## Non-structural maintenance of chromosomes element 3 homolog (Nsmce3), Mus musculus

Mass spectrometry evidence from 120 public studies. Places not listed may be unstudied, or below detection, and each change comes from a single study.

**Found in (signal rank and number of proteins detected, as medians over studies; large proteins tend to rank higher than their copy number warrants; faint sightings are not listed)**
  mIMCD3 cells | no. 1900 of 5400 (1 study)
  KP-1 cells | no. 1700 of 3600 (1 study)
  Ba/F3 cells | no. 2100 of 4900 (1 study)
  pluripotent stem cells | no. 2600 of 7000 (1 study)
  late 1-cell embryo | no. 2300 of 5200 (2 studies, 1700 to 2800)
  MII oocytes | no. 2300 of 5200 (2 studies, 2100 to 2500)
  KPK cells | no. 2000 of 3700 (1 study)
  spleen B cells | no. 2500 of 5900 (2 studies, 2400 to 2600)
  MH22a cells | no. 2600 of 6300 (1 study)
  anterior presomitic mesoderm | no. 3000 of 7500 (1 study)
  B cells | no. 2700 of 6000 (3 studies, 1700 to 3100)
  embryonic stem cells | no. 2600 of 5700 (15 studies, middle half 2400 to 2700)
  spermatocytes | no. 2900 of 7000 (1 study)
  activated B cells | no. 3100 of 7800 (2 studies, 2800 to 3300)
  somites | no. 3100 of 7500 (1 study)
  Hepa 1-6 cells | no. 3200 of 7800 (1 study)
  round spermatids | no. 2800 of 6100 (2 studies, 2200 to 3500)
  CGR8 cells | no. 2900 of 6000 (1 study)
  lymph node T cells | no. 3200 of 7000 (1 study)
  hematopoietic progenitor cells | no. 3100 of 6600 (1 study)
  CD4+ T cells | no. 3200 of 7100 (6 studies, 1900 to 3800)
  marginal zone B cells | no. 2700 of 4900 (1 study)
  splenic marginal zone B cells | no. 2700 of 4900 (1 study)
  CD8+ T cells | no. 3200 of 6800 (9 studies, middle half 2600 to 3900)
  leukemia stem cells | no. 3100 of 6100 (2 studies, 2400 to 3700)
  posterior presomitic mesoderm | no. 3400 of 7400 (1 study)
  T cells | no. 3300 of 6800 (2 studies, 3100 to 3500)
  BMA3.1A7 cells | no. 3000 of 5500 (1 study)
  MutuDC cells | no. 3300 of 6400 (1 study)
  LLC cells | no. 3100 of 5500 (1 study)
  spinal cord stem cell cultures | no. 3700 of 7700 (1 study)
  immortalized macrophages | no. 3000 of 4900 (1 study)
  spermatogonia | no. 3700 of 7300 (1 study)
  muscle stem cells | no. 3400 of 5900 (2 studies, 2500 to 4300)
  MIN6 cells | no. 4100 of 8300 (1 study)
  lung tumor | no. 3000 of 4400 (1 study)
  colon epithelial cells | no. 3700 of 6800 (1 study)
  bone marrow inflammatory monocytes | no. 3700 of 6700 (1 study)
  small cell lung cancer cells | no. 3500 of 5700 (1 study)
  thymus | no. 4100 of 7900 (2 studies, 3700 to 4500)
  hepatoma cells | no. 4300 of 8600 (1 study)
  pancreatic cancer organoids | no. 3400 of 5100 (1 study)
  pancreatic cancer cells | no. 4000 of 7100 (1 study)
  testis | no. 4200 of 7800 (4 studies, 3100 to 5500)
  Neuro-2a cells | no. 4100 of 7200 (2 studies, 3500 to 4700)
  J774A.1 cells | no. 3800 of 5900 (1 study)
  spinal cord neural stem cells | no. 3700 of 5400 (1 study)
  embryonic fibroblasts | no. 4100 of 6700 (8 studies, middle half 3800 to 4800)
  primary neurons | no. 4900 of 9200 (1 study)
  cytotoxic T cells | no. 4100 of 6400 (2 studies, 4000 to 4200)
  Th2 cells | no. 4300 of 7200 (2 studies, 4100 to 4600)
  cerebellum | no. 3800 of 5500 (1 study)
  spleen | no. 4700 of 8400 (4 studies, 3800 to 5600)
  cortical neurons | no. 4300 of 7000 (2 studies, 3700 to 5000)
  blood progenitor cells | no. 4700 of 8300 (1 study)
  Th17 cells | no. 4100 of 6000 (1 study)
  colon epithelium (Mus musculus with Citrobacter rodentium) | no. 4300 of 6300 (1 study)
  NIH-3T3 cells | no. 4400 of 6800 (1 study)
  microglia | no. 4900 of 8300 (2 studies, 4400 to 5500)
  mast cells | no. 4400 of 6600 (1 study)
  RAW264.7 cells | no. 4300 of 6200 (1 study)
  embryo head | no. 4700 of 7400 (1 study)
  immortalized bone marrow-derived macrophages | no. 4400 of 6300 (1 study)
  BV-2 cells | no. 5000 of 7100 (2 studies, 4300 to 5700)
  kidney glomerulus | no. 5900 of 8800 (1 study)
  lung | no. 6400 of 9700 (1 study)
  brain | no. 6700 of 9900 (1 study)

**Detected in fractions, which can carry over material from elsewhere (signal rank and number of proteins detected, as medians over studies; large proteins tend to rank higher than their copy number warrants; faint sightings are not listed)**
  embryonic stem cells, chromatin | no. 1300 of 6100 (2 studies, 1200 to 1500)
  embryonic stem cells, nucleus | no. 1900 of 6700 (1 study)

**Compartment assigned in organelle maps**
  nuclear chromatin | E14TG2a cells
  chromatin | E14TG2a cells

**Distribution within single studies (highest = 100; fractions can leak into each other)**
  blastocyst 100, morula 95, late 1-cell embryo 92, MII oocytes 75, down to late 2-cell embryo 44
  fractions of neural stem cells: nucleus 100, whole 29, cytosol 19

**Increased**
  2i + LIF medium vs serum + LIF medium — chromatin purified by SPACE from 46C mouse embryonic stem cells — 2.4-fold (n=2)
  72 h vs 0 h — mouse embryonic stem cell-derived gastruloids — 1.8-fold (n=3)
  96 h vs 0 h — mouse embryonic stem cell-derived gastruloids — 1.9-fold (n=3)
  120 h vs 0 h — mouse embryonic stem cell-derived gastruloids — 1.7-fold (n=3)
  CCl4 vs olive oil control — liver of male C57BL/6 mice — 1.8-fold (n=3)
  4 weeks vs 1 week of age — liver of C57BL/6J mice — 4.1-fold (n=10)
  morula vs 8-cell embryo — mouse oocytes and preimplantation embryos — 1.5-fold (n=3)
  cerulein-induced acute pancreatitis vs sham — pancreas of mice — 1.7-fold (n=6)

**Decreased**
  LPS + IL-4 stimulation vs naive — primary B cells from mouse lymph nodes, activated in culture — 1.8-fold (n=3)
  24 h starvation vs untreated — cultured Kras-driven mouse cancer cells (PMXS vector control line) — 1.3-fold (n=3)
  C. rodentium-attached vs non-attached cells, wild-type infection at 6 dpi — EpCAM+ colonic epithelial cells sorted from distal colon of C57BL/6 mice — 1.3-fold (n=3)
  C. rodentium-attached vs non-attached cells, CRM12 infection at 6 dpi — EpCAM+ colonic epithelial cells sorted from distal colon of C57BL/6 mice — 1.3-fold (n=3)
  cycloheximide (12 h) vs untreated (12 h) — cultured early preimplantation embryos of mice — 3-fold (n=2)
  48 h of epiblast-like cell induction vs untreated — mouse embryonic stem cells (E14TG2a) differentiated towards epiblast-like cells — 1.5-fold (n=4)
  72 h of epiblast-like cell induction vs untreated — mouse embryonic stem cells (E14TG2a) differentiated towards epiblast-like cells — 1.6-fold (n=4)
  4 weeks vs 1 week of age — kidney of C57BL/6J mice — 3.2-fold (n=10)
  liver-specific Uox knockout vs control — kidney of mice with hepatocyte-specific Uox deletion and control mice — 1.5-fold (n=6)
  ethanol vs untreated, in Bbs4 knockout cells — mouse kidney medullary (KM) cells — quantified only in Bbs4 KO untreated (n=3)
  Slc33a1 knockout with empty vector vs Slc33a1 cDNA add-back — Slc33a1 knockout KPK mouse lung cancer cells — 1.4-fold (n=3)
  late 2-cell embryo vs late 1-cell embryo — mouse oocytes and preimplantation embryos — 2.1-fold (n=3)
  hepatocyte Tsc1 knockout with RagA GTP vs wild type — livers of adult female mice after 24 h fasting — 1.4-fold (n=4)
  IL-4 vs untreated — cultured primary mouse mast cells — 1.5-fold (n=4)
  IgE and IL-4 vs untreated — cultured primary mouse mast cells — 1.9-fold (n=4)
  IgE and IL-33 vs untreated — cultured primary mouse mast cells — 1.6-fold (n=4)
  IL-4 and IL-33 vs untreated — cultured primary mouse mast cells — 2.4-fold (n=4)
  IgE, IL-4 and IL-33 vs untreated — cultured primary mouse mast cells — 2.7-fold (n=4)
  Mettl9 knockout vs wild type — neural stem cells differentiated in culture from mouse E14 embryonic stem cells — 1.6-fold (n=3)
  LPS vs untreated, in ROSA control knockout cells — RAW264.7-Dox-Cas9 mouse macrophage cells with Cas9 induced by doxycycline — 2.3-fold (n=3)

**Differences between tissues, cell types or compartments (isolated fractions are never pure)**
  nucleus vs whole cell input — mouse neural stem cells — 3.4-fold higher (n=4)
  nucleus vs cytosol — mouse neural stem cells — 5.2-fold higher (n=4)